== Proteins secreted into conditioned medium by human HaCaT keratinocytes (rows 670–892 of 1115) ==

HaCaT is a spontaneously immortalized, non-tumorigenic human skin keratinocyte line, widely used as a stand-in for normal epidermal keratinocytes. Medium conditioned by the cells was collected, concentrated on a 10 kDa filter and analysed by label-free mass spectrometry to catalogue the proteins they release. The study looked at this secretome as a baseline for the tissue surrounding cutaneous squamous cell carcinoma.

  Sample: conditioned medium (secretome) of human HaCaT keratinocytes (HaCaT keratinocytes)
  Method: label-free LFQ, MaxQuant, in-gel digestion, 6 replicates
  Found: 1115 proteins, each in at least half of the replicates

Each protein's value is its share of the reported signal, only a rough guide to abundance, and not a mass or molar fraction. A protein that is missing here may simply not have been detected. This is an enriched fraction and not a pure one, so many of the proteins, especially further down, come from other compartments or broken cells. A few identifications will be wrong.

rank,symbol,description,amount (ppm),detected in,known location
670,RAC1/RAC3/RAC2,Ras-related C3 botulinum toxin substrate 1,120,6/6,cell membrane and melanosome
671,EVPL,Envoplakin,120,6/6,cell junction and desmosome
672,EEF1B2,Elongation factor 1-beta,120,5/6,
673,EDIL3,EGF-like repeat and discoidin I-like domain-containing protein 3,120,6/6,secreted
674,PLXNA2,Plexin-A2,110,6/6,cell membrane
675,WDR5,WD repeat-containing protein 5,110,6/6,nucleus
676,MACROH2A1,Core histone macro-H2A.1,110,6/6,nucleus and chromosome
677,NFASC,Neurofascin,110,6/6,cell membrane and cell junction
678,PCBP2,Poly(rC)-binding protein 2,110,6/6,nucleus and cytoplasm
679,PDXK,Pyridoxal kinase,110,6/6,cytoplasm and cytosol
680,TWF1,Twinfilin-1,110,6/6,cytoplasm and cytoskeleton
681,AIFM1,"Apoptosis-inducing factor 1, mitochondrial",110,6/6,mitochondrion and cytoplasm
682,IDE,Insulin-degrading enzyme,110,6/6,cytoplasm and cytosol
683,CAVIN1,Caveolae-associated protein 1,110,5/6,membrane and caveola
684,CHST14,Carbohydrate sulfotransferase 14,110,6/6,Golgi
685,KRT2,"Keratin, type II cytoskeletal 2 epidermal",110,6/6,cytoplasm
686,AIMP1,Aminoacyl tRNA synthase complex-interacting multifunctional protein 1,110,6/6,nucleus and cytoplasm
687,GALNT18,Polypeptide N-acetylgalactosaminyltransferase 18,110,6/6,Golgi
688,SERPINB8,Serpin B8,110,6/6,cytoplasm
689,DIAPH1,Protein diaphanous homolog 1,110,6/6,cell membrane and cell projection
690,IL1RN,Interleukin-1 receptor antagonist protein,110,6/6,secreted and cytoplasm
691,RANGAP1,Ran GTPase-activating protein 1,110,6/6,cytoplasm and nucleus
692,EIF4B,Eukaryotic translation initiation factor 4B,110,6/6,
693,ARPC1A,Actin-related protein 2/3 complex subunit 1A,110,6/6,cytoplasm and cytoskeleton
694,NONO,Non-POU domain-containing octamer-binding protein,110,6/6,nucleus and nucleolus
695,PSMD1,26S proteasome non-ATPase regulatory subunit 1,110,6/6,
696,ARHGDIB,Rho GDP-dissociation inhibitor 2,110,5/6,cytoplasm and cytosol
697,TWF2,Twinfilin-2,110,6/6,cytoplasm and cytoskeleton
698,MYOF,Myoferlin,110,6/6,cell membrane and nucleus
699,POFUT1,GDP-fucose protein O-fucosyltransferase 1,110,6/6,endoplasmic reticulum
700,GFUS,GDP-L-fucose synthase,110,6/6,
701,EIF3F,Eukaryotic translation initiation factor 3 subunit F,110,6/6,cytoplasm
702,STK24,Serine/threonine-protein kinase 24,110,5/6,cytoplasm and nucleus
703,TMPO,"Lamina-associated polypeptide 2, isoforms beta/gamma",100,6/6,nucleus and cytoplasm
704,TBL1XR1/TBL1Y/TBL1X,F-box-like/WD repeat-containing protein TBL1XR1,100,6/6,nucleus
705,MAN2B1,Lysosomal alpha-mannosidase,100,6/6,lysosome
706,LGALS7,Galectin-7,100,6/6,cytoplasm and nucleus
707,ISYNA1,Inositol-3-phosphate synthase 1,100,6/6,cytoplasm
708,PREP,Prolyl endopeptidase,100,6/6,cytoplasm
709,MTAP,Purine nucleoside phosphorylase,100,5/6,
710,PSPH,Phosphoserine phosphatase,100,6/6,cytoplasm and cytosol
711,NHERF1,Na(+)/H(+) exchange regulatory cofactor NHE-RF1,99,6/6,cytoplasm and apical cell membrane
712,SNRPN/SNRPB,Small nuclear ribonucleoprotein-associated protein N,99,6/6,nucleus
713,EPB41L1,Band 4.1-like protein 1,98,6/6,cytoplasm and cytoskeleton
714,DDX6,Probable ATP-dependent RNA helicase DDX6,98,6/6,cytoplasm and p-body
715,PLRG1,Pleiotropic regulator 1,98,6/6,nucleus
716,UBE2I,SUMO-conjugating enzyme UBC9,98,6/6,nucleus and cytoplasm
717,EIF4A3,Eukaryotic initiation factor 4A-III,96,6/6,nucleus and cytoplasm
718,EWSR1,RNA-binding protein EWS,96,6/6,nucleus and cytoplasm
719,NUTF2,Nuclear transport factor 2,96,6/6,cytoplasm and cytosol
720,MYG1,MYG1 exonuclease,96,6/6,nucleus and nucleoplasm
721,DCBLD2,"Discoidin, CUB and LCCL domain-containing protein 2",94,6/6,membrane
722,COPG1,Coatomer subunit gamma-1,94,6/6,cytoplasm and Golgi
723,FURIN,Furin,94,6/6,Golgi and cell membrane
724,MYL6,Myosin light polypeptide 6,94,6/6,
725,MCM2,DNA replication licensing factor MCM2,93,6/6,nucleus and chromosome
726,CSRP1,Cysteine and glycine-rich protein 1,93,6/6,nucleus
727,DDX1,ATP-dependent RNA helicase DDX1,93,6/6,nucleus and cytoplasm
728,ATP6AP2,Renin receptor,93,6/6,endoplasmic reticulum and lysosome
729,MRI1,Methylthioribose-1-phosphate isomerase,92,6/6,nucleus and cytoplasm
730,CELSR2,Cadherin EGF LAG seven-pass G-type receptor 2,92,6/6,cell membrane
731,BROX,BRO1 domain-containing protein BROX,92,6/6,nucleus
732,EFTUD2,116 kDa U5 small nuclear ribonucleoprotein component,92,6/6,nucleus
733,UBE2L3,Ubiquitin-conjugating enzyme E2 L3,91,6/6,nucleus and cytoplasm
734,HNRNPF,Heterogeneous nuclear ribonucleoprotein F,91,5/6,nucleus and nucleoplasm
735,CAPRIN1,Caprin-1,91,6/6,cytoplasm and cytoplasmic ribonucleoprotein granule
736,COPE,Coatomer subunit epsilon,91,6/6,cytoplasm and Golgi
737,KRT14/KRT17/KRT16,"Keratin, type I cytoskeletal 14",90,6/6,cytoplasm and nucleus
738,HNRNPA0,Heterogeneous nuclear ribonucleoprotein A0,90,3/6,nucleus
739,ALDH16A1,Aldehyde dehydrogenase family 16 member A1,90,6/6,
740,ALDH9A1,4-trimethylaminobutyraldehyde dehydrogenase,90,6/6,cytoplasm and cytosol
741,IGSF3,Immunoglobulin superfamily member 3,89,6/6,membrane
742,SEC23B,Protein transport protein Sec23B,88,6/6,cytoplasmic vesicle and copii-coated vesicle membrane
743,SCPEP1,Retinoid-inducible serine carboxypeptidase,87,5/6,secreted
744,ARPC3,Actin-related protein 2/3 complex subunit 3,87,6/6,cytoplasm and cytoskeleton
745,CCN1,CCN family member 1,86,6/6,secreted
746,PLIN3,Perilipin-3,85,6/6,lipid droplet and endosome membrane
747,CAB39,Calcium-binding protein 39,85,6/6,cytoplasm
748,DYNLL2,"Dynein light chain 2, cytoplasmic",85,5/6,cytoplasm and cytoskeleton
749,GPRC5A,Retinoic acid-induced protein 3,85,6/6,cell membrane and cytoplasmic vesicle membrane
750,SLC44A2,Choline transporter-like protein 2,84,6/6,cell membrane and mitochondrion
751,SSRP1,FACT complex subunit SSRP1,83,6/6,nucleus and nucleolus
752,CBX3,Chromobox protein homolog 3,83,6/6,nucleus
753,CSTF1,Cleavage stimulation factor subunit 1,82,5/6,nucleus
754,SHMT2,"Serine hydroxymethyltransferase, mitochondrial",82,6/6,mitochondrion and cytoplasm
755,TUBA4A,Tubulin alpha-4A chain,82,6/6,cytoplasm and cytoskeleton
756,BZW2,eIF5-mimic protein 1,81,6/6,cytoplasm
757,CTBS,Di-N-acetylchitobiase,81,6/6,lysosome
758,HNRNPUL1,Heterogeneous nuclear ribonucleoprotein U-like protein 1,81,6/6,nucleus
759,TSKU,Tsukushi,81,6/6,secreted
760,ITGA2,Integrin alpha-2,81,6/6,membrane
761,EPHB4,Ephrin type-B receptor 4,81,6/6,cell membrane
762,USP5,Ubiquitin carboxyl-terminal hydrolase 5,79,6/6,cytoplasm and stress granule
763,COPS4,COP9 signalosome complex subunit 4,79,6/6,cytoplasm and nucleus
764,UBA2,SUMO-activating enzyme subunit 2,79,5/6,cytoplasm and nucleus
765,DNAJC8,DnaJ homolog subfamily C member 8,78,5/6,nucleus
766,PCMT1,Protein-L-isoaspartate(D-aspartate) O-methyltransferase,78,6/6,cytoplasm and cytosol
767,UBE2D3/UBE2D2,Ubiquitin-conjugating enzyme E2 D3,78,5/6,cell membrane and endosome membrane
768,CMPK1,UMP-CMP kinase,78,6/6,nucleus and cytoplasm
769,NRP1,Neuropilin-1,78,6/6,
770,PSME3,Proteasome activator complex subunit 3,78,6/6,nucleus and cytoplasm
771,KPNA3,Importin subunit alpha-4,77,6/6,cytoplasm and nucleus
772,NLN,"Neurolysin, mitochondrial",77,6/6,mitochondrion and cytoplasm
773,PGP,Glycerol-3-phosphate phosphatase,77,6/6,
774,BSG,Basigin,77,6/6,melanosome and cell membrane
775,TPM4,Tropomyosin alpha-4 chain,76,6/6,cytoplasm and cytoskeleton
776,DDB2,DNA damage-binding protein 2,76,6/6,nucleus and chromosome
777,MAMDC2,MAM domain-containing protein 2,76,5/6,secreted and extracellular space
778,SMPDL3A,Cyclic GMP-AMP phosphodiesterase SMPDL3A,75,5/6,secreted
779,EIF4A2,Eukaryotic initiation factor 4A-II,75,6/6,
780,RALA,Ras-related protein Ral-A,75,5/6,cell membrane and cleavage furrow
781,XPO1,Exportin-1,75,6/6,cytoplasm and nucleus
782,ENO2,Gamma-enolase,75,6/6,cytoplasm and cell membrane
783,ELAVL1,ELAV-like protein 1,74,6/6,cytoplasm and nucleus
784,KYAT3,Kynurenine--oxoglutarate transaminase 3,74,6/6,
785,NAPRT,Nicotinate phosphoribosyltransferase,74,6/6,cytoplasm and cytosol
786,LOXL2,Lysyl oxidase homolog 2,73,6/6,secreted and extracellular space
787,ISOC1,Isochorismatase domain-containing protein 1,73,6/6,
788,PPME1,Protein phosphatase methylesterase 1,73,6/6,
789,FABP5,Fatty acid-binding protein 5,72,6/6,cytoplasm and nucleus
790,SEMA6D,Semaphorin-6D,72,6/6,cell membrane and cytoplasm
791,PACSIN2,Protein kinase C and casein kinase substrate in neurons protein 2,72,6/6,cytoplasm and cytoskeleton
792,CPOX,"Oxygen-dependent coproporphyrinogen-III oxidase, mitochondrial",72,5/6,mitochondrion
793,YARS1,"Tyrosine--tRNA ligase, cytoplasmic",72,6/6,cytoplasm and nucleus
794,MGAT1,"Alpha-1,3-mannosyl-glycoprotein 2-beta-N-acetylglucosaminyltransferase",72,6/6,Golgi and cytoplasm
795,RAB5C/RAB5B,Ras-related protein Rab-5C,71,6/6,cell membrane and early endosome membrane
796,CS,"Citrate synthase, mitochondrial",71,6/6,mitochondrion
797,HMBS,Porphobilinogen deaminase,71,6/6,cytoplasm and cytosol
798,TBCA,Tubulin-specific chaperone A,70,5/6,cytoplasm and cytoskeleton
799,UGGT1,UDP-glucose:glycoprotein glucosyltransferase 1,69,5/6,endoplasmic reticulum
800,SARS1,"Serine--tRNA ligase, cytoplasmic",69,6/6,cytoplasm and nucleus
801,SF3B1,Splicing factor 3B subunit 1,68,6/6,nucleus
802,EIF3E,Eukaryotic translation initiation factor 3 subunit E,68,6/6,cytoplasm and nucleus
803,MESD,LRP chaperone MESD,68,6/6,endoplasmic reticulum
804,OAT,"Ornithine aminotransferase, mitochondrial",67,5/6,mitochondrion
805,CTSB,Cathepsin B,67,5/6,lysosome and melanosome
806,CRKL,Crk-like protein,67,6/6,
807,GCLM,Glutamate--cysteine ligase regulatory subunit,67,6/6,
808,GOLM1,Golgi membrane protein 1,67,6/6,Golgi
809,PSMD13,26S proteasome non-ATPase regulatory subunit 13,66,6/6,
810,HNRNPDL,Heterogeneous nuclear ribonucleoprotein D-like,66,5/6,nucleus and cytoplasm
811,ADSL,Adenylosuccinate lyase,66,6/6,
812,PRMT5,Protein arginine N-methyltransferase 5,66,6/6,cytoplasm and nucleus
813,GNB2/GNB4,Guanine nucleotide-binding protein G(I)/G(S)/G(T) subunit beta-2,66,6/6,cytoplasm and perinuclear region
814,PSMC1,26S proteasome regulatory subunit 4,66,6/6,cytoplasm and nucleus
815,USP7,Ubiquitin carboxyl-terminal hydrolase 7,66,6/6,nucleus and cytoplasm
816,IPO9,Importin-9,66,6/6,cytoplasm and nucleus
817,PFKP,"ATP-dependent 6-phosphofructokinase, platelet type",65,6/6,cytoplasm
818,REXO2,"Oligoribonuclease, mitochondrial",65,6/6,mitochondrion and cytoplasm
819,SNRPD2,Small nuclear ribonucleoprotein Sm D2,65,4/6,cytoplasm and cytosol
820,CDC37,Hsp90 co-chaperone Cdc37,65,6/6,cytoplasm
821,KHDRBS1,"KH domain-containing, RNA-binding, signal transduction-associated protein 1",64,5/6,nucleus and cytoplasm
822,KPNA4,Importin subunit alpha-3,64,6/6,cytoplasm and nucleus
823,NIF3L1,NIF3-like protein 1,64,5/6,cytoplasm and nucleus
824,LIPG,Endothelial lipase,64,6/6,secreted
825,IMPDH2,Inosine-5'-monophosphate dehydrogenase 2,63,6/6,cytoplasm and nucleus
826,CTNND1,Catenin delta-1,63,6/6,cell junction and adherens junction
827,EPHA4,Ephrin type-A receptor 4,63,6/6,cell membrane and cell projection
828,PABPC4,Polyadenylate-binding protein 4,63,6/6,cytoplasm
829,CPA4,Carboxypeptidase A4,63,6/6,secreted
830,CCAR2,Cell cycle and apoptosis regulator protein 2,62,5/6,nucleus and cytoplasm
831,PSMC3,26S proteasome regulatory subunit 6A,62,5/6,cytoplasm and nucleus
832,NDST1,Bifunctional heparan sulfate N-deacetylase/N-sulfotransferase 1,62,5/6,Golgi
833,SMS,Spermine synthase,61,5/6,
834,HLA-C,"HLA class I histocompatibility antigen, C alpha chain",61,6/6,cell membrane and endoplasmic reticulum
835,AP1G1,AP-1 complex subunit gamma-1,61,6/6,Golgi and cytoplasmic vesicle
836,GLB1,Beta-galactosidase,60,6/6,lysosome and cytoplasm
837,RAB2A,Ras-related protein Rab-2A,60,6/6,endoplasmic reticulum and melanosome
838,GNAI3/GNAI1/GNAI2,Guanine nucleotide-binding protein G(i) subunit alpha-3,60,5/6,cytoplasm and cell membrane
839,CLIC4,Chloride intracellular channel protein 4,59,6/6,cytoplasm and cytoskeleton
840,FRRS1,Ferric-chelate reductase 1,59,5/6,membrane
841,SEPTIN8,Septin-8,59,6/6,cytoplasm and cytoskeleton
842,METAP2,Methionine aminopeptidase 2,59,6/6,cytoplasm
843,PTGR1,Prostaglandin reductase 1,59,5/6,cytoplasm
844,FUCA1,Tissue alpha-L-fucosidase,59,6/6,lysosome
845,HMGB2,High mobility group protein B2,58,6/6,nucleus and chromosome
846,PDGFA,Platelet-derived growth factor subunit A,58,6/6,secreted
847,ADAM15,Disintegrin and metalloproteinase domain-containing protein 15,58,6/6,endomembrane system and cell junction
848,SNRNP200,U5 small nuclear ribonucleoprotein 200 kDa helicase,58,6/6,nucleus
849,BCCIP,BRCA2 and CDKN1A-interacting protein,57,5/6,nucleus and cytoplasm
850,NQO1,NAD(P)H dehydrogenase [quinone] 1,57,6/6,cytoplasm and cytosol
851,C11orf54,Ester hydrolase C11orf54,57,6/6,nucleus and cytoplasm
852,HDAC1,Histone deacetylase 1,57,6/6,nucleus
853,ITM2B,Integral membrane protein 2B,57,5/6,Golgi and cell membrane
854,CSTF3,Cleavage stimulation factor subunit 3,57,6/6,nucleus
855,AK1,Adenylate kinase isoenzyme 1,57,5/6,cytoplasm
856,GMPS,GMP synthase [glutamine-hydrolyzing],56,6/6,cytoplasm and cytosol
857,CD59,CD59 glycoprotein,56,6/6,cell membrane and secreted
858,PRDX3,"Thioredoxin-dependent peroxide reductase, mitochondrial",56,6/6,mitochondrion and cytoplasm
859,RPLP1,Large ribosomal subunit protein P1,56,6/6,
860,CAPN2,Calpain-2 catalytic subunit,56,6/6,cytoplasm and cell membrane
861,SGSH,N-sulphoglucosamine sulphohydrolase,56,5/6,lysosome
862,ATP5F1B,"ATP synthase F(1) complex subunit beta, mitochondrial",55,6/6,mitochondrion
863,RTN4,Reticulon-4,55,6/6,endoplasmic reticulum and cell membrane
864,PPP2R2A/PPP2R2B/PPP2R2D,Serine/threonine-protein phosphatase 2A 55 kDa regulatory subunit B alpha isoform,55,6/6,
865,PKP3,Plakophilin-3,55,5/6,nucleus and cell junction
866,CAD,Multifunctional protein CAD,55,6/6,cytoplasm and nucleus
867,C1QBP,"Complement component 1 Q subcomponent-binding protein, mitochondrial",55,5/6,mitochondrion and nucleus
868,KPNA2,Importin subunit alpha-1,54,6/6,cytoplasm and nucleus
869,RSU1,Ras suppressor protein 1,54,5/6,
870,CRABP2,Cellular retinoic acid-binding protein 2,54,4/6,cytoplasm and endoplasmic reticulum
871,PSMD4,26S proteasome non-ATPase regulatory subunit 4,53,6/6,
872,EIF3D,Eukaryotic translation initiation factor 3 subunit D,53,5/6,cytoplasm
873,RAP1A/RAP1B,Ras-related protein Rap-1A,53,5/6,cell membrane and cytoplasm
874,PTGES3,Prostaglandin E synthase 3,53,5/6,cytoplasm
875,RANBP1,Ran-specific GTPase-activating protein,53,6/6,
876,SKP1,S-phase kinase-associated protein 1,52,5/6,
877,SCFD1,Sec1 family domain-containing protein 1,52,6/6,cytoplasm and endoplasmic reticulum
878,ARF1/ARF3,ADP-ribosylation factor 1,52,5/6,Golgi and synapse
879,PSMB9,Proteasome subunit beta type-9,51,5/6,cytoplasm and nucleus
880,CDC42,Cell division control protein 42 homolog,51,5/6,cell membrane and cytoplasm
881,NRDC,Nardilysin,51,6/6,mitochondrion and cell projection
882,TUBA1C,Tubulin alpha-1C chain,51,6/6,cytoplasm and cytoskeleton
883,GNPTG,N-acetylglucosamine-1-phosphotransferase subunit gamma,51,6/6,secreted and Golgi
884,ERH,Enhancer of rudimentary homolog,50,4/6,nucleus
885,HSPA13,Heat shock 70 kDa protein 13,50,6/6,microsome and endoplasmic reticulum
886,RPS28,Small ribosomal subunit protein eS28,50,4/6,cytoplasm and cytosol
887,RPS16,Small ribosomal subunit protein uS9,50,6/6,cytoplasm and nucleus
888,SEPHS1,"Selenide, water dikinase 1",50,6/6,cell membrane and nucleus
889,ARHGAP1,Rho GTPase-activating protein 1,50,6/6,cytoplasm
890,RPL30,Large ribosomal subunit protein eL30,50,6/6,cytoplasm
891,PLXNA1,Plexin-A1,49,5/6,cell membrane
892,PSMC5,26S proteasome regulatory subunit 8,49,6/6,cytoplasm and nucleus